## tRNA sulfurtransferase (thiI) in Escherichia coli

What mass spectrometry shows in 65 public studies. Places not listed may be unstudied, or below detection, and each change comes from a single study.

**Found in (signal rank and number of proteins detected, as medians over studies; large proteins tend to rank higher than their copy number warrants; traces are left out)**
- cultured cells (Escherichia coli with Escherichia virus T7)  rank 280 of 2700 (1 study)
- cultured cells (Escherichia coli with Eggerthella lenta)  rank 470 of 1300 (1 study)
- cultured cells (Escherichia coli with Escherichia phage hildybeyeler)  rank 640 of 2400 (1 study)
- cultured cells  rank 640 of 1800 (55 studies, middle half 470 to 830)
- cultured cells (Escherichia coli with Piromyces finnis)  rank 680 of 1600 (1 study)
- adhered cells  rank 580 of 1000 (1 study)
- biofilm  rank 1100 of 2100 (2 studies, 1000 to 1200)

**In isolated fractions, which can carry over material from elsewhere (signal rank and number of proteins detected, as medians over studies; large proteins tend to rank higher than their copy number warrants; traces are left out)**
- cultured cells, OOPS interphase  rank 110 of 1100 (1 study)
- cultured cells, soluble high molecular weight fraction  rank 320 of 1800 (1 study)
- cultured cells, insoluble fraction  rank 280 of 1100 (1 study)
- cultured cells, membrane vesicles  rank 340 of 1500 (1 study)
- cultured cells, membrane vesicles, gradient fraction 10  rank 300 of 1100 (1 study)
- cultured cells, membrane vesicles, gradient fraction 8  rank 420 of 2000 (1 study)
- cultured cells, 20S particles  rank 330 of 1100 (1 study)
- cultured cells, membrane vesicles, gradient fraction 7  rank 520 of 2000 (1 study)
- cultured cells, membrane vesicles, gradient fraction 11  rank 530 of 1900 (1 study)

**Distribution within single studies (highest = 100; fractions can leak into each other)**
- fractions of cultured cells: membrane vesicles, gradient fraction 8 100, membrane vesicles 96, membrane vesicles, gradient fraction 10 80, membrane vesicles, gradient fraction 7 78, down to membrane vesicles, gradient fraction 3 47

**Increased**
- 45 min outgrowth vs stationary phase (0 min) — Escherichia coli K-12 cells growing in LB — 5-fold (n=2)
- 90 min outgrowth vs stationary phase (0 min) — Escherichia coli K-12 cells growing in LB — 15-fold (n=2)
- hfq deletion vs wild type — Escherichia coli K-12 MG1655 cells grown in Gutnick minimal medium and nitrogen-starved for 24 h — 1.8-fold (n=3)
- lon E240K suppressor vs rnpA49 parent, both at 30 C — Escherichia coli K-12 MG1655 cultures — 1.3-fold (n=2)
- evolved K4Me2 vs K4e parental strain, during mevalonate production — engineered formatotrophic Escherichia coli K4 strains carrying the mevalonate pathway plasmid — 2.3-fold (n=4)
- glucose plus casamino acids vs glucose only, wild type — Escherichia coli BW25113 cells grown in M9 minimal medium — 1.6-fold (n=3)
- glucose plus casamino acids vs glucose only, argR deletion — Escherichia coli BW25113 cells grown in M9 minimal medium — 1.6-fold (n=3)
- glucose plus casamino acids vs glucose only, strain LY177 — Escherichia coli cells grown in M9 minimal medium — quantified only in LY177 CAA (n=3)

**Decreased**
- sdsR deletion vs wild type — Escherichia coli K-12 MG1655 cells grown in Gutnick minimal medium and nitrogen-starved for 24 h — 1.7-fold (n=3)
- K4M* strain vs K4e parental strain — engineered formatotrophic Escherichia coli K4 strains — 2.1-fold (n=3)

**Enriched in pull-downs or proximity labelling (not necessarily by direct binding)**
- RpoB-SPA pull-down vs untagged K12 mock pull-down — anti-FLAG pull-downs from Escherichia coli K12 lysate with TEV elution — quantified only in RpoB bait (n=3, technical repeats)

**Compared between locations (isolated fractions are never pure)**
- outer membrane vesicles vs parent whole bacteria — Escherichia coli cultured cells — 3-fold lower (n=3)